# Homo sapiens MAG (Myelin-associated glycoprotein) [P20916]

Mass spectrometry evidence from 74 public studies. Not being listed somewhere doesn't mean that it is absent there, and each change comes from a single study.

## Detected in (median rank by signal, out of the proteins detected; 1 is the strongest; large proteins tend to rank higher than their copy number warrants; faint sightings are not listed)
• brainstem  rank 100 of 4000 (1 study)
• trigeminal ganglion  rank 130 of 2300 (1 study)
• substantia nigra  rank 160 of 3200 (4 studies, 150 to 230)
• motor cortex  rank 160 of 3000 (1 study)
• cerebral cortex  rank 260 of 5500 (5 studies, 53 to 750)
• premotor cortex  rank 220 of 3700 (1 study)
• brain parenchyma  rank 92 of 570 (1 study)
• temporal cortex  rank 280 of 4800 (2 studies, 260 to 310)
• white matter  rank 190 of 2000 (6 studies, 72 to 530)
• sensorimotor cortex  rank 260 of 3200 (1 study)
• medulla oblongata  rank 270 of 2900 (1 study)
• brain  rank 420 of 4700 (5 studies, 62 to 770)
• hippocampus  rank 450 of 4100 (4 studies, 260 to 1000)
• middle temporal gyrus  rank 420 of 3200 (1 study)
• brain capillary  rank 170 of 390 (1 study)
• occipital cortex  rank 520 of 3800 (1 study)
• parietal cortex  rank 540 of 3700 (1 study)
• high-grade glioma  rank 700 of 4600 (1 study)
• frontal cortex  rank 630 of 3500 (6 studies, 45 to 910)
• amygdala  rank 460 of 1700 (1 study)
• prefrontal cortex  rank 470 of 1600 (3 studies, 440 to 1700)
• cerebellum  rank 780 of 3700 (5 studies, 440 to 1200)
• temporal lobe  rank 800 of 3800 (1 study)
• olfactory bulb  rank 750 of 3000 (2 studies, 310 to 1200)
• entorhinal cortex  rank 1100 of 4800 (1 study)
• meninges  rank 820 of 2400 (1 study)
• cerebrospinal fluid  rank 590 of 1100 (13 studies, middle half 490 to 650)
• sural nerve  rank 590 of 920 (1 study)
• Purkinje cells  rank 1200 of 3400 (1 study)
• perirhinal cortex  rank 1600 of 4900 (1 study)
• urine  rank 1100 of 2100 (4 studies, 700 to 1600)
• glioblastoma tumor  rank 1500 of 3100 (1 study)
• CA1 region of hippocampus  rank 2000 of 5300 (1 study)
• midbrain organoids  rank 2300 of 6300 (1 study)
• dentate gyrus  rank 2300 of 4900 (1 study)
• temporal artery  rank 2600 of 4200 (1 study)
• lung  rank 5000 of 8800 (1 study)

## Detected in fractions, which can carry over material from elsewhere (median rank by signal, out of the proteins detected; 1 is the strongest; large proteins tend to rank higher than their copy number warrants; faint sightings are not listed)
• brain white matter, myelin  rank 70 of 4600 (1 study)
• spinal cord, synaptoneurosomes  rank 180 of 5500 (1 study)
• hippocampus, RIPA buffer extract  rank 200 of 4200 (1 study)
• white matter, extracellular vesicles  rank 260 of 3500 (1 study)
• BJAB cells, cell surface  rank 150 of 940 (1 study)
• hippocampus, lysis buffer extract  rank 390 of 4300 (1 study)
• frontal cortex, aggregate-depleted supernatant  rank 230 of 1500 (1 study)
• angular gyrus, sarkosyl-insoluble fraction  rank 520 of 7500 (1 study)
• cerebral cortex, synaptoneurosomes  rank 500 of 5400 (1 study)
• cingulate gyrus, sarkosyl-insoluble fraction  rank 260 of 1100 (1 study)
• angular gyrus, Sarkosyl-soluble fraction  rank 600 of 4000 (1 study)
• cerebral cortex, microvessels  rank 1700 of 6100 (1 study)

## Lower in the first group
• laser-microdissected grey matter of temporal cortex from human post-mortem brain | semantic dementia vs non-demented controls | 2× (n=22)
• laser-microdissected formalin-fixed post-mortem human brain tissue | MS chronic inactive lesion vs control white matter | 18× (n=3)

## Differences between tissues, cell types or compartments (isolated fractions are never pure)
• extracellular vesicles isolated by density gradient from postmortem brain tissue of individuals with Alzheimer's disease | density fraction 4 (endo-lysosomal-enriched EVs) vs fraction 1 (plasma membrane-enriched EVs) | 2× lower (n=8)
• extracellular vesicles isolated by density gradient from postmortem brain tissue of individuals with Alzheimer's disease | density fraction 7 (mitochondria-enriched EVs) vs fraction 4 (endo-lysosomal-enriched EVs) | 1.7× lower (n=8)
• extracellular vesicles isolated by density gradient from postmortem brain tissue of individuals with Alzheimer's disease | density fraction 8 vs fraction 1 | 6.6× lower (n=5)
• Homo sapiens | artery vs adjacent parenchyma, non-demented control | 3.9× lower (n=4)
• cortical brain tissue of healthy adult humans | isolated cerebral vessels vs bulk cortical tissue | 53× lower (n=4)
• Homo sapiens cerebrospinal fluid | extracellular vesicles vs input CSF | 3.1× lower (n=2, technical repeats)
• Homo sapiens white matter | purified myelin vs white matter homogenate | 2.3× higher (n=2)
• laser-microdissected formalin-fixed post-mortem human brain tissue | white matter vs cortex in control brain | 9× higher (n=3)